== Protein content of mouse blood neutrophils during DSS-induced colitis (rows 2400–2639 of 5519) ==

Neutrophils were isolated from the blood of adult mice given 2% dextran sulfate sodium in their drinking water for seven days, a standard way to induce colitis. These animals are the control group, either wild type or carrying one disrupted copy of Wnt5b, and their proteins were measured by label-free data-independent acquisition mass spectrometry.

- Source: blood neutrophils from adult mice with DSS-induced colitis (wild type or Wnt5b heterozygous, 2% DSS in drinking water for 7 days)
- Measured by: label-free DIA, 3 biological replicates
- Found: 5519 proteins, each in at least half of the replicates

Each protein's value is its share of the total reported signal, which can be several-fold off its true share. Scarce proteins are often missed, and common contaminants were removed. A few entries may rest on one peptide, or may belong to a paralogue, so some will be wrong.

2400. Mini-chromosome maintenance complex-binding protein (Mcmbp)  32 ppm
2401. PC4 and SFRS1-interacting protein (Psip1)  32 ppm
2402. MICOS complex subunit Mic19 (Chchd3)  32 ppm
2403. Neural cell adhesion molecule 1 (Ncam1)  32 ppm
2404. CDKN2A-interacting protein (Cdkn2aip)  32 ppm
2405. Vesicle-associated membrane protein 5 (Vamp5)  32 ppm
2406. Interleukin-1 receptor accessory protein (Il1rap)  32 ppm
2407. Coiled-coil domain-containing protein 12 (Ccdc12)  32 ppm
2408. Ribonuclease H2 subunit A (Rnaseh2a)  32 ppm
2409. Acetyl-CoA carboxylase 1 (Acaca)  32 ppm
2410. Translocation protein SEC62 (Sec62)  32 ppm
2411. Anthrax toxin receptor 2 (Antxr2)  32 ppm
2412. Tumor necrosis factor alpha-induced protein 8-like protein 1 (Tnfaip8l1)  32 ppm
2413. Ras-related protein Rab-24 (Rab24)  32 ppm
2414. Cyclin-D1-binding protein 1 (Ccndbp1)  32 ppm
2415. WD repeat-containing protein 44 (Wdr44)  32 ppm
2416. Oxidation resistance protein 1 (Oxr1)  32 ppm
2417. Protein canopy homolog 2 (Cnpy2)  32 ppm
2418. Selenide, water dikinase 2 (Sephs2)  32 ppm
2419. Dihydropyrimidinase-related protein 2 (Dpysl2)  32 ppm
2420. Peptidylprolyl isomerase domain and WD repeat-containing protein 1 (Ppwd1)  32 ppm
2421. Transcriptional repressor p66 alpha (Gatad2a)  32 ppm
2422. Phosphorylase b kinase regulatory subunit beta (Phkb)  32 ppm
2423. Leukocyte antigen CD37 (Cd37)  31 ppm
2424. Phosphatidylcholine transfer protein (Pctp)  31 ppm
2425. Pleckstrin homology domain-containing family F member 2 (Plekhf2)  31 ppm
2426. Immunoglobulin heavy constant gamma 2B (Ighg2b)  31 ppm
2427. Uncharacterized protein FLJ45252 homolog (Q6PIU9)  31 ppm
2428. Endophilin-B2 (Sh3glb2)  31 ppm
2429. Sperm-associated antigen 7 (Spag7)  31 ppm
2430. Acyloxyacyl hydrolase (Aoah)  31 ppm
2431. NAD-dependent protein deacetylase sirtuin-2 (Sirt2)  31 ppm
2432. Phosphatidylinositol 5-phosphate 4-kinase type-2 gamma (Pip4k2c)  31 ppm
2433. Survival of motor neuron-related-splicing factor 30 (Smndc1)  31 ppm
2434. Microtubule organization protein AKNA (Akna)  31 ppm
2435. Nuclear pore complex protein Nup88 (Nup88)  31 ppm
2436. Ubiquitin-like modifier-activating enzyme 5 (Uba5)  31 ppm
2437. Very-long-chain 3-oxoacyl-CoA reductase (Hsd17b12)  31 ppm
2438. NEDD4-like E3 ubiquitin-protein ligase WWP2 (Wwp2)  31 ppm
2439. SHC SH2 domain-binding protein 1 (Shcbp1)  31 ppm
2440. Exocyst complex component 2 (Exoc2)  31 ppm
2441. Acyl-coenzyme A thioesterase 1 (Acot1)  31 ppm
2442. Receptor expression-enhancing protein 5 (Reep5)  31 ppm
2443. Prenylated Rab acceptor protein 1 (Rabac1)  31 ppm
2444. Vacuolar protein-sorting-associated protein 36 (Vps36)  31 ppm
2445. Nuclear respiratory factor 1 (Nrf1)  31 ppm
2446. Pre-mRNA-splicing factor 38B (Prpf38b)  31 ppm
2447. Single-stranded DNA-binding protein, mitochondrial (Ssbp1)  31 ppm
2448. Ectonucleoside triphosphate diphosphohydrolase 1 (Entpd1)  31 ppm
2449. Condensin complex subunit 2 (Ncaph)  31 ppm
2450. RNA binding motif protein, X-linked-like-1 (Rbmxl1)  31 ppm
2451. Acyl-CoA dehydrogenase family member 11 (Acad11)  31 ppm
2452. Sterol-4-alpha-carboxylate 3-dehydrogenase, decarboxylating (Nsdhl)  31 ppm
2453. THUMP domain-containing protein 1 (Thumpd1)  31 ppm
2454. WD repeat-containing protein 26 (Wdr26)  31 ppm
2455. Lysine-specific histone demethylase 1A (Kdm1a)  31 ppm
2456. Sphingosine-1-phosphate phosphatase 1 (Sgpp1)  31 ppm
2457. 3-phosphoinositide-dependent protein kinase 1 (Pdpk1)  31 ppm
2458. Protein PBDC1 (Pbdc1)  31 ppm
2459. RNA helicase aquarius (Aqr)  31 ppm
2460. 3'-5' exoribonuclease HELZ2 (Helz2)  31 ppm
2461. Heparan-alpha-glucosaminide N-acetyltransferase (Hgsnat)  31 ppm
2462. Porphobilinogen deaminase (Hmbs)  30 ppm
2463. Striatin-4 (Strn4)  30 ppm
2464. Monocyte differentiation antigen CD14 (Cd14)  30 ppm
2465. Oxysterol-binding protein-related protein 2 (Osbpl2)  30 ppm
2466. MAP kinase-interacting serine/threonine-protein kinase 1 (Mknk1)  30 ppm
2467. Ubiquitin-conjugating enzyme E2 Q1 (Ube2q1)  30 ppm
2468. GPI-anchor transamidase (Pigk)  30 ppm
2469. Histone H3-like centromeric protein A (Cenpa)  30 ppm
2470. Nuclear pore complex protein Nup107 (Nup107)  30 ppm
2471. SH3 and PX domain-containing protein 2A (Sh3pxd2a)  30 ppm
2472. Developmentally-regulated GTP-binding protein 2 (Drg2)  30 ppm
2473. Dolichyl-diphosphooligosaccharide--protein glycosyltransferase subunit MAGT1 (Magt1)  30 ppm
2474. Protein adenylyltransferase SelO, mitochondrial (Selenoo)  30 ppm
2475. Translation initiation factor eIF2B subunit epsilon (Eif2b5)  30 ppm
2476. Outer mitochondrial transmembrane helix translocase (Atad1)  30 ppm
2477. Protein sel-1 homolog 1 (Sel1l)  30 ppm
2478. Serine/threonine-protein phosphatase 4 regulatory subunit 1 (Ppp4r1)  30 ppm
2479. RNA-binding protein 7 (Rbm7)  30 ppm
2480. Integrator complex subunit 10 (Ints10)  30 ppm
2481. Membrane-associated phosphatidylinositol transfer protein 1 (Pitpnm1)  30 ppm
2482. CKLF-like MARVEL transmembrane domain-containing protein 6 (Cmtm6)  30 ppm
2483. Transmembrane emp24 domain-containing protein 3 (Tmed3)  30 ppm
2484. Complement component 1 Q subcomponent-binding protein, mitochondrial (C1qbp)  30 ppm
2485. Phospholipase D1 (Pld1)  30 ppm
2486. Type II inositol 1,4,5-trisphosphate 5-phosphatase (Inpp5b)  30 ppm
2487. Alpha-endosulfine (Ensa)  30 ppm
2488. Sorting nexin-17 (Snx17)  30 ppm
2489. MAPK-interacting and spindle-stabilizing protein-like (Mapk1ip1l)  30 ppm
2490. RNA 3'-terminal phosphate cyclase (RtcA)  30 ppm
2491. Cytidine monophosphate-N-acetylneuraminic acid hydroxylase (Cmah)  30 ppm
2492. Ral GTPase-activating protein subunit beta (Ralgapb)  30 ppm
2493. CD82 antigen (Cd82)  30 ppm
2494. Protein phosphatase 1F (Ppm1f)  30 ppm
2495. Importin subunit alpha-7 (Kpna6)  30 ppm
2496. Coiled-coil domain-containing protein 43 (Ccdc43)  30 ppm
2497. Interleukin-1 receptor-associated kinase 3 (Irak3)  30 ppm
2498. Nuclear distribution protein nudE-like 1 (Ndel1)  30 ppm
2499. Glycosylated lysosomal membrane protein (Glmp)  30 ppm
2500. C-C motif chemokine 6 (Ccl6)  30 ppm
2501. E3 ubiquitin-protein ligase UBR4 (Ubr4)  30 ppm
2502. Glutathione hydrolase 1 proenzyme (Ggt1)  30 ppm
2503. Cytochrome b5 type B (Cyb5b)  30 ppm
2504. Dynamin-3 (Dnm3)  30 ppm
2505. Interferon-inducible double-stranded RNA-dependent protein kinase activator A (Prkra)  30 ppm
2506. Gamma-tubulin complex component 3 (Tubgcp3)  29 ppm
2507. Paired immunoglobulin-like type 2 receptor beta-2 (Pilrb2)  29 ppm
2508. Transcription factor EB (Tfeb)  29 ppm
2509. Oligoribonuclease, mitochondrial (Rexo2)  29 ppm
2510. DNA repair protein XRCC1 (Xrcc1)  29 ppm
2511. Immunoglobulin superfamily member 6 (Igsf6)  29 ppm
2512. Inositol 1,4,5-trisphosphate-gated calcium channel ITPR2 (Itpr2)  29 ppm
2513. Methylosome protein WDR77 (Wdr77)  29 ppm
2514. Serine/threonine-protein kinase TBK1 (Tbk1)  29 ppm
2515. Syntaxin-binding protein 3 (Stxbp3)  29 ppm
2516. Disks large-associated protein 4 (Dlgap4)  29 ppm
2517. Protein phosphatase 1 regulatory subunit 12C (Ppp1r12c)  29 ppm
2518. Integrator complex subunit 3 (Ints3)  29 ppm
2519. Exosome complex component 10 (Exosc10)  29 ppm
2520. TBC1 domain family member 1 (Tbc1d1)  29 ppm
2521. Mitochondrial pyruvate carrier 1 (Mpc1)  29 ppm
2522. COP9 signalosome complex subunit 2 (Cops2)  29 ppm
2523. DDB1- and CUL4-associated factor 7 (Dcaf7)  29 ppm
2524. Deubiquitinating protein VCPIP1 (Vcpip1)  29 ppm
2525. Heme oxygenase 1 (Hmox1)  29 ppm
2526. LanC-like protein 2 (Lancl2)  29 ppm
2527. Superkiller complex protein 8 (Skic8)  29 ppm
2528. SEC23-interacting protein (Sec23ip)  29 ppm
2529. NAD(P) transhydrogenase, mitochondrial (Nnt)  29 ppm
2530. Actin-related protein 10 (Actr10)  29 ppm
2531. Methyltransferase-like 26 (Mettl26)  29 ppm
2532. Titin (Ttn)  29 ppm
2533. Superoxide dismutase [Mn], mitochondrial (Sod2)  29 ppm
2534. BMP-2-inducible protein kinase (Bmp2k)  29 ppm
2535. Ras GTPase-activating protein-binding protein 2 (G3bp2)  29 ppm
2536. (3R)-3-hydroxyacyl-CoA dehydrogenase (Hsd17b8)  29 ppm
2537. Acyl-CoA:lysophosphatidylglycerol acyltransferase 1 (Lpgat1)  29 ppm
2538. Serine/threonine-protein kinase Nek7 (Nek7)  29 ppm
2539. Protein PAXX (Paxx)  29 ppm
2540. Low affinity immunoglobulin gamma Fc region receptor II (Fcgr2)  29 ppm
2541. Neurolysin, mitochondrial (Nln)  29 ppm
2542. F-box-like/WD repeat-containing protein TBL1XR1 (Tbl1xr1)  28 ppm
2543. Nuclear inhibitor of protein phosphatase 1 (Ppp1r8)  28 ppm
2544. Heat shock 70 kDa protein 14 (Hspa14)  28 ppm
2545. Elongin-A (Eloa)  28 ppm
2546. Immediate early response 3-interacting protein 1 (Ier3ip1)  28 ppm
2547. Cytochrome c oxidase copper chaperone (Cox17)  28 ppm
2548. Vesicle-associated membrane protein 7 (Vamp7)  28 ppm
2549. Mannose-6-phosphate isomerase (Mpi)  28 ppm
2550. ER membrane protein complex subunit 2 (Emc2)  28 ppm
2551. DNA repair protein RAD50 (Rad50)  28 ppm
2552. Proteasome inhibitor PI31 subunit (Psmf1)  28 ppm
2553. Hydroxyacylglutathione hydrolase, mitochondrial (Hagh)  28 ppm
2554. Ubiquitin-like modifier-activating enzyme 6 (Uba6)  28 ppm
2555. U4/U6 small nuclear ribonucleoprotein Prp3 (Prpf3)  28 ppm
2556. Nuclear pore complex protein Nup160 (Nup160)  28 ppm
2557. Lysosomal phospholipase A and acyltransferase (Pla2g15)  28 ppm
2558. Protein O-GlcNAcase (Oga)  28 ppm
2559. Aldehyde dehydrogenase 1A1 (Aldh1a1)  28 ppm
2560. Alpha-1-antitrypsin 1-1 (Serpina1a/Serpina1c)  28 ppm
2561. DCN1-like protein 1 (Dcun1d1)  28 ppm
2562. DNA-directed RNA polymerase II subunit RPB4 (Polr2d)  28 ppm
2563. Exocyst complex component 8 (Exoc8)  28 ppm
2564. Beta-galactosidase (Glb1)  28 ppm
2565. Trafficking protein particle complex subunit 1 (Trappc1)  28 ppm
2566. NADH dehydrogenase [ubiquinone] 1 beta subcomplex subunit 9 (Ndufb9)  28 ppm
2567. Importin-9 (Ipo9)  28 ppm
2568. BolA-like protein 1 (Bola1)  28 ppm
2569. Protein FAM114A2 (Fam114a2)  28 ppm
2570. Heat shock protein 105 kDa (Hsph1)  28 ppm
2571. Epididymis-specific alpha-mannosidase (Man2b2)  28 ppm
2572. Serine/threonine-protein phosphatase 5 (Ppp5c)  28 ppm
2573. Charged multivesicular body protein 2b (Chmp2b)  28 ppm
2574. DnaJ homolog subfamily B member 1 (Dnajb1)  28 ppm
2575. Mitogen-activated protein kinase kinase kinase 2 (Map3k2)  28 ppm
2576. Vitamin K epoxide reductase complex subunit 1-like protein 1 (Vkorc1l1)  28 ppm
2577. TNF receptor-associated factor 3 (Traf3)  28 ppm
2578. Ubiquitin-conjugating enzyme E2 G2 (Ube2g2)  28 ppm
2579. Nucleoporin Nup37 (Nup37)  28 ppm
2580. Solute carrier family 35 member E1 (Slc35e1)  28 ppm
2581. Transcription factor ETV6 (Etv6)  28 ppm
2582. Tissue alpha-L-fucosidase (Fuca1)  28 ppm
2583. NFU1 iron-sulfur cluster scaffold homolog, mitochondrial (Nfu1)  28 ppm
2584. WD repeat-containing protein 48 (Wdr48)  28 ppm
2585. Pterin-4-alpha-carbinolamine dehydratase 2 (Pcbd2)  28 ppm
2586. E3 ubiquitin-protein ligase BRE1B (Rnf40)  28 ppm
2587. Lysophosphatidic acid phosphatase type 6 (Acp6)  28 ppm
2588. Small ubiquitin-related modifier 2 (Sumo2)  28 ppm
2589. Cleavage and polyadenylation specificity factor subunit 7 (Cpsf7)  28 ppm
2590. Renin receptor (Atp6ap2)  28 ppm
2591. Nuclear RNA export factor 1 (Nxf1)  27 ppm
2592. Zinc finger Ran-binding domain-containing protein 2 (Zranb2)  27 ppm
2593. COP9 signalosome complex subunit 7b (Cops7b)  27 ppm
2594. mRNA (2'-O-methyladenosine-N(6)-)-methyltransferase (Pcif1)  27 ppm
2595. Distal membrane-arm assembly complex protein 1 (Dmac1)  27 ppm
2596. Inositol 1,4,5-trisphosphate-gated calcium channel ITPR1 (Itpr1)  27 ppm
2597. Exocyst complex component 6 (Exoc6)  27 ppm
2598. Platelet glycoprotein Ib beta chain (Gp1bb)  27 ppm
2599. Pumilio homolog 2 (Pum2)  27 ppm
2600. Geranylgeranyl transferase type-2 subunit alpha (Rabggta)  27 ppm
2601. Leucine-rich repeat serine/threonine-protein kinase 2 (Lrrk2)  27 ppm
2602. B-cell CLL/lymphoma 7 protein family member B (Bcl7b)  27 ppm
2603. E3 ubiquitin-protein ligase MIB1 (Mib1)  27 ppm
2604. Zinc transporter ZIP11 (Slc39a11)  27 ppm
2605. Receptor tyrosine-protein kinase erbB-2 (Erbb2/Map3k9/Erbb4/…)  27 ppm
2606. SLAIN motif-containing protein 2 (Slain2)  27 ppm
2607. Lysophosphatidylcholine acyltransferase 1 (Lpcat1)  27 ppm
2608. Eukaryotic initiation factor 4A-II (Eif4a2)  27 ppm
2609. StAR-related lipid transfer protein 5 (Stard5)  27 ppm
2610. Pyridoxal-dependent decarboxylase domain-containing protein 1 (Pdxdc1)  27 ppm
2611. Formin-like protein 2 (Fmnl2)  27 ppm
2612. Scaffold attachment factor B2 (Safb2)  27 ppm
2613. Cytosolic iron-sulfur assembly component 3 (Ciao3)  27 ppm
2614. Pre-mRNA-splicing factor RBM22 (Rbm22)  27 ppm
2615. Serine/threonine-protein phosphatase 4 regulatory subunit 3A (Ppp4r3a)  27 ppm
2616. Ubiquitin-associated protein 2-like (Ubap2l)  27 ppm
2617. Signal recognition particle 14 kDa protein (Srp14)  27 ppm
2618. S-methyl-5'-thioadenosine phosphorylase (Mtap)  27 ppm
2619. Eukaryotic elongation factor 2 kinase (Eef2k)  27 ppm
2620. Histone deacetylase 2 (Hdac2)  27 ppm
2621. Interferon regulatory factor 2-binding protein 2 (Irf2bp2)  27 ppm
2622. TGF-beta-activated kinase 1 and MAP3K7-binding protein 1 (Tab1)  27 ppm
2623. Ubiquitin carboxyl-terminal hydrolase 47 (Usp47)  27 ppm
2624. Gamma-glutamyl hydrolase (Ggh)  27 ppm
2625. Glycerophosphodiester phosphodiesterase 1 (Gde1)  27 ppm
2626. Polyadenylate-binding protein-interacting protein 2B (Paip2b/Paip2)  27 ppm
2627. Cullin-5 (Cul5)  27 ppm
2628. Beta-catenin-like protein 1 (Ctnnbl1)  27 ppm
2629. Nuclear receptor corepressor 1 (Ncor1)  27 ppm
2630. Interferon alpha/beta receptor 2 (Ifnar2)  27 ppm
2631. NADH dehydrogenase [ubiquinone] flavoprotein 2, mitochondrial (Ndufv2)  26 ppm
2632. ADP-ribosylation factor GTPase-activating protein 2 (Arfgap2)  26 ppm
2633. Phosphatidylinositol 4,5-bisphosphate 3-kinase catalytic subunit delta isoform (Pik3cd)  26 ppm
2634. DNA-directed RNA polymerases I, II, and III subunit RPABC5 (Polr2l)  26 ppm
2635. Platelet-activating factor acetylhydrolase (Pla2g7)  26 ppm
2636. Tubulointerstitial nephritis antigen-like (Tinagl1)  26 ppm
2637. Deoxycytidine kinase (Dck)  26 ppm
2638. Exosome complex component RRP43 (Exosc8)  26 ppm
2639. Transmembrane protein 19 (Tmem19)  26 ppm